**SHIN1 versus vehicle in mouse fetal liver erythroid progenitors: polar metabolites**

Primary erythroid progenitors from embryonic day 14.5 mouse fetal liver were treated for 48 hours with 1.25 µM SHIN1 or vehicle. SHIN1 inhibits both the cytosolic and mitochondrial serine hydroxymethyltransferases (SHMT1/2), which turn serine into glycine and supply one-carbon units to the folate cycle. Starving cells of these units blocks de novo purine synthesis and mimics folate deficiency, which in people causes megaloblastic anemia.

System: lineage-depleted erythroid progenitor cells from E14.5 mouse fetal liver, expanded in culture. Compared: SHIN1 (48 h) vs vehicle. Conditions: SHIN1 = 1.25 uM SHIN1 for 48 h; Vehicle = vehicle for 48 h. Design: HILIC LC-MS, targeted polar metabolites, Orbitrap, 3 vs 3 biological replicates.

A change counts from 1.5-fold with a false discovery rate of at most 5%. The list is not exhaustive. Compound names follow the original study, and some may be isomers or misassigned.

Of 70 compounds compared, 9 were higher and 17 lower in “SHIN1” than in “Vehicle”.

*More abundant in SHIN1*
{"compound": "Cystine", "fold change": "3×", "same direction in": "3/3", "q": 0.008}
{"compound": "6-Phosphogluconic acid", "fold change": "2.1×", "same direction in": "3/3", "q": 0.01}
{"compound": "Glucose", "fold change": "2.1×", "same direction in": "3/3", "q": 0.01}
{"compound": "Histidine", "fold change": "1.9×", "same direction in": "3/3", "q": 0.008}
{"compound": "Lysine", "fold change": "1.8×", "same direction in": "3/3", "q": 0.02}
{"compound": "Glucose 6-phosphate", "fold change": "1.8×", "same direction in": "3/3", "q": 0.006}
{"compound": "Arginine", "fold change": "1.6×", "same direction in": "3/3", "q": 0.03}
{"compound": "Valine", "fold change": "1.6×", "same direction in": "3/3", "q": 0.04}
{"compound": "Nicotinamide", "fold change": "1.5×", "same direction in": "3/3", "q": 0.05}

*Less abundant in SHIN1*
{"metabolite": "Taurine", "fold change": "11×", "same direction in": "3/3", "q": "1e-05"}
{"metabolite": "Glycerophosphocholine", "fold change": "10×", "same direction in": "3/3", "q": "3e-06"}
{"metabolite": "Phosphocholine", "fold change": "6.8×", "same direction in": "3/3", "q": "2e-05"}
{"metabolite": "Fructose 1,6-bisphosphate", "fold change": "4.1×", "same direction in": "3/3", "q": 0.0009}
{"metabolite": "AMP", "fold change": "3.7×", "same direction in": "3/3", "q": 0.0004}
{"metabolite": "Hypotaurine", "fold change": "3.3×", "same direction in": "2/2", "q": 0.0009}
{"metabolite": "UDP-N-acetylglucosamine", "fold change": "2.7×", "same direction in": "3/3", "q": 0.0006}
{"metabolite": "Phosphocreatine", "fold change": "2.7×", "same direction in": "2/2", "q": 0.001}
{"metabolite": "Acetyl-CoA", "fold change": "2.6×", "same direction in": "3/3", "q": 0.002}
{"metabolite": "UDP", "fold change": "2.3×", "same direction in": "3/3", "q": 0.03}
{"metabolite": "ATP", "fold change": "2.2×", "same direction in": "3/3", "q": 0.001}
{"metabolite": "Malic acid", "fold change": "2.2×", "same direction in": "3/3", "q": 0.0009}
{"metabolite": "CTP", "fold change": "1.9×", "same direction in": "3/3", "q": 0.02}
{"metabolite": "GTP", "fold change": "1.9×", "same direction in": "3/3", "q": 0.01}
{"metabolite": "5'-Methylthioadenosine", "fold change": "1.8×", "same direction in": "3/3", "q": 0.03}
{"metabolite": "Glutamic acid", "fold change": "1.6×", "same direction in": "3/3", "q": 0.008}
{"metabolite": "Hypoxanthine", "fold change": "1.6×", "same direction in": "3/3", "q": 0.04}

Purine and other nucleotides (AMP, ATP, GTP, CTP) are lower under SHIN1, as expected when de novo purine synthesis is blocked. The strongest drops are in glycerophosphocholine, taurine and phosphocholine. Glucose, glucose 6-phosphate and 6-phosphogluconic acid rise while fructose 1,6-bisphosphate falls, which may point to altered glycolytic and pentose phosphate flux.